BT_4682 – Glycoside hydrolase family 95 in Bacteroides thetaiotaomicron

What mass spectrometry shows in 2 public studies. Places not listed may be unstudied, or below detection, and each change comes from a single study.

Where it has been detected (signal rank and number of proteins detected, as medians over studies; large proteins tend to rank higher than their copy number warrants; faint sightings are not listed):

cultured cells; rank 1400 of 2000 (1 study)

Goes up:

egg-white protein vs glucose as sole carbon source [Bacteroides thetaiotaomicron VPI-5482 cultures in minimal medium]: 4.9-fold (n=3)
mucin vs glucose as sole carbon source [Bacteroides thetaiotaomicron VPI-5482 cultures in minimal medium]: 4.2-fold (n=3)
soy protein vs glucose as sole carbon source [Bacteroides thetaiotaomicron VPI-5482 cultures in minimal medium]: 3.8-fold (n=3)
yeast protein vs glucose as sole carbon source [Bacteroides thetaiotaomicron VPI-5482 cultures in minimal medium]: 5.3-fold (n=3)